PC 18:2_14:1

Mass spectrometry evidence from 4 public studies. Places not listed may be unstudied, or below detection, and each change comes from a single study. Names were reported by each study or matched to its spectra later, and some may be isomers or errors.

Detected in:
MCF-7 cells (Homo sapiens) [1 study]
A549 cells (Homo sapiens) [1 study]
MIA PaCa-2 cells (Homo sapiens) [1 study]
white adipose tissue (Myotis lucifugus) [1 study]

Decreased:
full-length NRF2 vs luciferase construct, both with doxycycline [human A549 lung cancer cells with doxycycline-inducible NRF2 shRNA and rescue construct]: 1.6× (n=4)